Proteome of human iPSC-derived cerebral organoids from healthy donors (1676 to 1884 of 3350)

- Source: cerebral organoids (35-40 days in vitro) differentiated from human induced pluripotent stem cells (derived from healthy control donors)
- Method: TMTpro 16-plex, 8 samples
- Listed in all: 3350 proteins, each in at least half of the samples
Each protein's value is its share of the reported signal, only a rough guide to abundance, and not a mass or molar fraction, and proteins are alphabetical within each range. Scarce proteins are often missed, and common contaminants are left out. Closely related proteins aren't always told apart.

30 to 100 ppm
{"gene": "AASS", "protein": "Alpha-aminoadipic semialdehyde synthase, mitochondrial"}
{"gene": "ACAA1", "protein": "3-ketoacyl-CoA thiolase, peroxisomal"}
{"gene": "ACAD9", "protein": "Complex I assembly factor ACAD9, mitochondrial"}
{"gene": "ACOT1/ACOT2", "protein": "Acyl-coenzyme A thioesterase 1"}
{"gene": "ACSL3", "protein": "Fatty acid CoA ligase Acsl3"}
{"gene": "ADRM1", "protein": "Proteasomal ubiquitin receptor ADRM1"}
{"gene": "AFDN", "protein": "Afadin"}
{"gene": "AGO2", "protein": "Protein argonaute-2"}
{"gene": "AIF1L", "protein": "Allograft inflammatory factor 1-like"}
{"gene": "AKT1/AKT2/AKT3", "protein": "RAC-alpha serine/threonine-protein kinase"}
{"gene": "ANXA11", "protein": "Annexin A11"}
{"gene": "APOO", "protein": "MICOS complex subunit MIC26"}
{"gene": "APP", "protein": "Amyloid-beta precursor protein"}
{"gene": "ARFGAP1", "protein": "ADP-ribosylation factor GTPase-activating protein 1"}
{"gene": "ARHGEF2", "protein": "Rho guanine nucleotide exchange factor 2"}
{"gene": "ARL1", "protein": "ADP-ribosylation factor-like protein 1"}
{"gene": "ARSA", "protein": "Arylsulfatase A"}
{"gene": "ATP5IF1", "protein": "ATPase inhibitor, mitochondrial"}
{"gene": "ATP5MF/PTCD1", "protein": "ATP synthase F(0) complex subunit f, mitochondrial"}
{"gene": "ATP5MJ", "protein": "ATP synthase F(0) complex subunit j, mitochondrial"}
{"gene": "ATP5MK", "protein": "ATP synthase F(0) complex subunit k, mitochondrial"}
{"gene": "ATP6V0A1", "protein": "V-type proton ATPase 116 kDa subunit a 1"}
{"gene": "BCKDHA", "protein": "2-oxoisovalerate dehydrogenase subunit alpha, mitochondrial"}
{"gene": "BGN", "protein": "Biglycan"}
{"gene": "BRD4", "protein": "Bromodomain-containing protein 4"}
{"gene": "CAB39", "protein": "Calcium-binding protein 39"}
{"gene": "CBFB", "protein": "Core-binding factor subunit beta"}
{"gene": "CD276", "protein": "CD276 antigen"}
{"gene": "CDC73", "protein": "Parafibromin"}
{"gene": "CDH2/CDH4", "protein": "Cadherin-2"}
{"gene": "CDK5", "protein": "Cyclin-dependent kinase 5"}
{"gene": "CEP170/CEP170P1", "protein": "Centrosomal protein of 170 kDa"}
{"gene": "CLASP1", "protein": "CLIP-associating protein 1"}
{"gene": "CLINT1", "protein": "Clathrin interactor 1"}
{"gene": "COLGALT1", "protein": "Procollagen galactosyltransferase 1"}
{"gene": "COPG2/PIGB", "protein": "Coatomer subunit gamma-2"}
{"gene": "COPS5", "protein": "COP9 signalosome complex subunit 5"}
{"gene": "CORO7", "protein": "Coronin-7"}
{"gene": "COX6B1", "protein": "Cytochrome c oxidase subunit 6B1"}
{"gene": "CRAT", "protein": "Carnitine O-acetyltransferase"}
{"gene": "CTBP2", "protein": "C-terminal-binding protein 2"}
{"gene": "CTSL3P/CTSL/CTSK/…", "protein": "Putative inactive cathepsin L-like protein CTSL3P"}
{"gene": "CUL5", "protein": "Cullin-5"}
{"gene": "DAD1", "protein": "Dolichyl-diphosphooligosaccharide--protein glycosyltransferase subunit DAD1"}
{"gene": "DAG1", "protein": "Dystroglycan 1"}
{"gene": "DCTPP1", "protein": "dCTP pyrophosphatase 1"}
{"gene": "DDX3Y", "protein": "ATP-dependent RNA helicase DDX3Y"}
{"gene": "DDX49", "protein": "Probable ATP-dependent RNA helicase DDX49"}
{"gene": "DERA", "protein": "Deoxyribose-phosphate aldolase"}
{"gene": "DLGAP4", "protein": "Disks large-associated protein 4"}
{"gene": "DNAJC3", "protein": "DnaJ homolog subfamily C member 3"}
{"gene": "DNAJC9", "protein": "DnaJ homolog subfamily C member 9"}
{"gene": "DNMT1", "protein": "DNA (cytosine-5)-methyltransferase 1"}
{"gene": "DNMT3B", "protein": "DNA (cytosine-5)-methyltransferase 3B"}
{"gene": "DPY30", "protein": "Protein dpy-30 homolog"}
{"gene": "DSC2", "protein": "Desmocollin-2"}
{"gene": "EIF2AK2", "protein": "Interferon-induced, double-stranded RNA-activated protein kinase"}
{"gene": "EPCAM", "protein": "Epithelial cell adhesion molecule"}
{"gene": "EXOC5", "protein": "Exocyst complex component 5"}
{"gene": "EXOSC10", "protein": "Exosome complex component 10"}
{"gene": "EXOSC7", "protein": "Exosome complex component RRP42"}
{"gene": "FADS1", "protein": "Acyl-CoA (8-3)-desaturase"}
{"gene": "FAM136A", "protein": "Protein FAM136A"}
{"gene": "FSD1", "protein": "Fibronectin type III and SPRY domain-containing protein 1"}
{"gene": "FTCD", "protein": "Formimidoyltransferase-cyclodeaminase"}
{"gene": "GAPVD1", "protein": "GTPase-activating protein and VPS9 domain-containing protein 1"}
{"gene": "GAR1", "protein": "H/ACA ribonucleoprotein complex subunit 1"}
{"gene": "GCA", "protein": "Grancalcin"}
{"gene": "GMFB/GMFG", "protein": "Glia maturation factor beta"}
{"gene": "GNA11/GNA14/GNA12", "protein": "Guanine nucleotide-binding protein subunit alpha-11"}
{"gene": "GNB4", "protein": "Guanine nucleotide-binding protein subunit beta-4"}
{"gene": "GPC6", "protein": "Glypican-6"}
{"gene": "GPD2", "protein": "Glycerol-3-phosphate dehydrogenase, mitochondrial"}
{"gene": "GPM6A", "protein": "Neuronal membrane glycoprotein M6-a"}
{"gene": "GSTK1", "protein": "Glutathione S-transferase kappa 1"}
{"gene": "GYS1", "protein": "Glycogen [starch] synthase, muscle"}
{"gene": "H1-4/H1-3/H1-6", "protein": "Histone H1.4"}
{"gene": "HDAC1", "protein": "Histone deacetylase 1"}
{"gene": "HEATR1", "protein": "HEAT repeat-containing protein 1"}
{"gene": "HEBP1", "protein": "Heme-binding protein 1"}
{"gene": "HMGA2", "protein": "High mobility group protein HMGI-C"}
{"gene": "HSPA4L", "protein": "Heat shock 70 kDa protein 4L"}
{"gene": "ISOC1", "protein": "Isochorismatase domain-containing protein 1"}
{"gene": "KIF1B", "protein": "Kinesin-like protein KIF1B"}
{"gene": "LSM7/CASKIN2", "protein": "U6 snRNA-associated Sm-like protein LSm7"}
{"gene": "MAP1LC3A", "protein": "Microtubule-associated protein 1 light chain 3 alpha"}
{"gene": "MAP2K1", "protein": "Dual specificity mitogen-activated protein kinase kinase 1"}
{"gene": "MBD1", "protein": "Methyl-CpG-binding domain protein 1"}
{"gene": "MCU", "protein": "Calcium uniporter protein, mitochondrial"}
{"gene": "MEST", "protein": "Mesoderm-specific transcript homolog protein"}
{"gene": "MPHOSPH10", "protein": "U3 small nucleolar ribonucleoprotein protein MPP10"}
{"gene": "MTX1", "protein": "Metaxin-1"}
{"gene": "MYH13", "protein": "Myosin-13"}
{"gene": "MYL4", "protein": "Myosin light chain 4"}
{"gene": "MYO18A", "protein": "Unconventional myosin-XVIIIa"}
{"gene": "NAGA", "protein": "Alpha-N-acetylgalactosaminidase"}
{"gene": "NCAPD2", "protein": "Condensin complex subunit 1"}
{"gene": "NCK1", "protein": "SH2/SH3 adapter protein NCK1"}
{"gene": "NDUFA10", "protein": "NADH dehydrogenase [ubiquinone] 1 alpha subcomplex subunit 10, mitochondrial"}
{"gene": "NDUFB5", "protein": "NADH dehydrogenase [ubiquinone] 1 beta subcomplex subunit 5, mitochondrial"}
{"gene": "NDUFB9", "protein": "NADH dehydrogenase [ubiquinone] 1 beta subcomplex subunit 9"}
{"gene": "NEK9", "protein": "Serine/threonine-protein kinase Nek9"}
{"gene": "NIPSNAP2", "protein": "Protein NipSnap homolog 2"}
{"gene": "NIPSNAP3A", "protein": "Protein NipSnap homolog 3A"}
{"gene": "NLRP2", "protein": "NACHT, LRR and PYD domains-containing protein 2"}
{"gene": "NOLC1", "protein": "Nucleolar and coiled-body phosphoprotein 1"}
{"gene": "NOP10", "protein": "H/ACA ribonucleoprotein complex subunit 3"}
{"gene": "NR2F2/NR2F1", "protein": "COUP transcription factor 2"}
{"gene": "NUDCD1", "protein": "NudC domain-containing protein 1"}
{"gene": "NUP107", "protein": "Nuclear pore complex protein Nup107"}
{"gene": "NUP133", "protein": "Nuclear pore complex protein Nup133"}
{"gene": "OSBP/OSBP2", "protein": "Oxysterol-binding protein 1"}
{"gene": "OSBPL9", "protein": "Oxysterol-binding protein-related protein 9"}
{"gene": "PALM", "protein": "Paralemmin-1"}
{"gene": "PBDC1", "protein": "Protein PBDC1"}
{"gene": "PBRM1", "protein": "Protein polybromo-1"}
{"gene": "PCCA", "protein": "Propionyl-CoA carboxylase alpha chain, mitochondrial"}
{"gene": "PCCB", "protein": "Propionyl-CoA carboxylase beta chain, mitochondrial"}
{"gene": "PDCD4", "protein": "Programmed cell death protein 4"}
{"gene": "PDLIM1", "protein": "PDZ and LIM domain protein 1"}
{"gene": "PDLIM5", "protein": "PDZ and LIM domain protein 5"}
{"gene": "PGAP1", "protein": "GPI inositol-deacylase"}
{"gene": "PIGS", "protein": "GPI-anchor transamidase component PIGS"}
{"gene": "PIN4", "protein": "Peptidyl-prolyl cis-trans isomerase NIMA-interacting 4"}
{"gene": "PLTP", "protein": "Phospholipid transfer protein"}
{"gene": "PLXNB2/PLXND1", "protein": "Plexin-B2"}
{"gene": "PMPCA", "protein": "Mitochondrial-processing peptidase subunit alpha"}
{"gene": "POGLUT3", "protein": "Protein O-glucosyltransferase 3"}
{"gene": "POLD1", "protein": "DNA polymerase delta catalytic subunit"}
{"gene": "POLR2B", "protein": "DNA-directed RNA polymerase II subunit RPB2"}
{"gene": "POLR2E", "protein": "DNA-directed RNA polymerases I, II, and III subunit RPABC1"}
{"gene": "PON2", "protein": "Serum paraoxonase/arylesterase 2"}
{"gene": "PPP2CA", "protein": "Serine/threonine-protein phosphatase 2A catalytic subunit alpha isoform"}
{"gene": "PQBP1", "protein": "Polyglutamine-binding protein 1"}
{"gene": "PRKAR2B", "protein": "cAMP-dependent protein kinase type II-beta regulatory subunit"}
{"gene": "PSMA2", "protein": "Proteasome subunit alpha type-2"}
{"gene": "PSMD10", "protein": "26S proteasome non-ATPase regulatory subunit 10"}
{"gene": "PXN", "protein": "Paxillin"}
{"gene": "RAB3GAP2", "protein": "Rab3 GTPase-activating protein non-catalytic subunit"}
{"gene": "RAB5B", "protein": "Ras-related protein Rab-5B"}
{"gene": "RABEP1", "protein": "Rab GTPase-binding effector protein 1"}
{"gene": "RAD21/RAD21L1", "protein": "Double-strand-break repair protein rad21 homolog"}
{"gene": "RBM42", "protein": "RNA-binding protein 42"}
{"gene": "RDH11/RDH12", "protein": "Retinol dehydrogenase 11"}
{"gene": "REEP6", "protein": "Receptor expression-enhancing protein 6"}
{"gene": "RNMT", "protein": "mRNA cap guanine-N(7) methyltransferase"}
{"gene": "RPRD1B", "protein": "Regulation of nuclear pre-mRNA domain-containing protein 1B"}
{"gene": "RRP12", "protein": "RRP12-like protein"}
{"gene": "S100A10", "protein": "Protein S100-A10"}
{"gene": "SART1", "protein": "U4/U6.U5 tri-snRNP-associated protein 1"}
{"gene": "SBDS", "protein": "Ribosome maturation protein SBDS"}
{"gene": "SDHC", "protein": "Succinate dehydrogenase cytochrome b560 subunit, mitochondrial"}
{"gene": "SEC23B", "protein": "Protein transport protein Sec23B"}
{"gene": "SF3B5", "protein": "Splicing factor 3B subunit 5"}
{"gene": "SF3B6", "protein": "Splicing factor 3B subunit 6"}
{"gene": "SGPL1", "protein": "Sphingosine-1-phosphate lyase 1"}
{"gene": "SH3BGRL2", "protein": "SH3 domain-binding glutamic acid-rich-like protein 2"}
{"gene": "SHTN1", "protein": "Shootin-1"}
{"gene": "SLC25A4", "protein": "ADP/ATP translocase 1"}
{"gene": "SLC7A5/SLC7A7/SLC7A6", "protein": "Large neutral amino acids transporter small subunit 1"}
{"gene": "SMC2", "protein": "Structural maintenance of chromosomes protein 2"}
{"gene": "SNRPG/SNRPGP15", "protein": "Small nuclear ribonucleoprotein G"}
{"gene": "SNX12", "protein": "Sorting nexin-12"}
{"gene": "SRP72", "protein": "Signal recognition particle subunit SRP72"}
{"gene": "SRRM1", "protein": "Serine/arginine repetitive matrix protein 1"}
{"gene": "SRSF11", "protein": "Serine/arginine-rich splicing factor 11"}
{"gene": "SRSF4", "protein": "Serine/arginine-rich splicing factor 4"}
{"gene": "STAM", "protein": "Signal transducing adapter molecule 1"}
{"gene": "STMN2", "protein": "Stathmin-2"}
{"gene": "STOM", "protein": "Stomatin"}
{"gene": "STRN", "protein": "Striatin"}
{"gene": "STX12", "protein": "Syntaxin-12"}
{"gene": "SUPT6H", "protein": "Transcription elongation factor SPT6"}
{"gene": "SVIL", "protein": "Supervillin"}
{"gene": "TAGLN", "protein": "Transgelin"}
{"gene": "TBC1D15", "protein": "TBC1 domain family member 15"}
{"gene": "TES", "protein": "Testin"}
{"gene": "TGFBI", "protein": "Transforming growth factor-beta-induced protein ig-h3"}
{"gene": "TICAM2/TMED7", "protein": "TIR domain-containing adapter molecule 2"}
{"gene": "TINAGL1", "protein": "Tubulointerstitial nephritis antigen-like"}
{"gene": "TMED10", "protein": "Transmembrane emp24 domain-containing protein 10"}
{"gene": "TMEM167A", "protein": "Protein kish-A"}
{"gene": "TMEM263", "protein": "Transmembrane protein 263"}
{"gene": "TMEM65", "protein": "Transmembrane protein 65"}
{"gene": "TMSB15B/TMSB15A", "protein": "Thymosin beta-15B"}
{"gene": "TP53I11", "protein": "Tumor protein p53-inducible protein 11"}
{"gene": "TPBG", "protein": "Trophoblast glycoprotein"}
{"gene": "TPD52L2", "protein": "Tumor protein D54"}
{"gene": "TRIOBP", "protein": "TRIO and F-actin-binding protein"}
{"gene": "TRMT112", "protein": "Multifunctional methyltransferase subunit TRM112-like protein"}
{"gene": "TSNAX", "protein": "Translin-associated protein X"}
{"gene": "TTC38", "protein": "Tetratricopeptide repeat protein 38"}
{"gene": "TYMS", "protein": "Thymidylate synthase"}
{"gene": "UBE2D3", "protein": "Ubiquitin-conjugating enzyme E2 D3"}
{"gene": "UBE2H", "protein": "Ubiquitin-conjugating enzyme E2 H"}
{"gene": "UBE2V2", "protein": "Ubiquitin-conjugating enzyme E2 variant 2"}
{"gene": "UBE2Z", "protein": "Ubiquitin-conjugating enzyme E2 Z"}
{"gene": "UBE3A", "protein": "Ubiquitin-protein ligase E3A"}
{"gene": "UBQLN1", "protein": "Ubiquilin-1"}
{"gene": "UBQLN4", "protein": "Ubiquilin-4"}
{"gene": "UFL1", "protein": "E3 UFM1-protein ligase 1"}
{"gene": "UMPS", "protein": "Uridine 5'-monophosphate synthase"}
{"gene": "UNC45A", "protein": "Protein unc-45 homolog A"}
{"gene": "VASP", "protein": "Vasodilator-stimulated phosphoprotein"}
{"gene": "VKORC1L1", "protein": "Vitamin K epoxide reductase complex subunit 1-like protein 1"}
{"gene": "VPS4A", "protein": "Vacuolar protein sorting-associated protein 4A"}
{"gene": "WLS", "protein": "Protein wntless homolog"}
{"gene": "XAB2", "protein": "Pre-mRNA-splicing factor SYF1"}
{"gene": "ZC2HC1A", "protein": "Zinc finger C2HC domain-containing protein 1A"}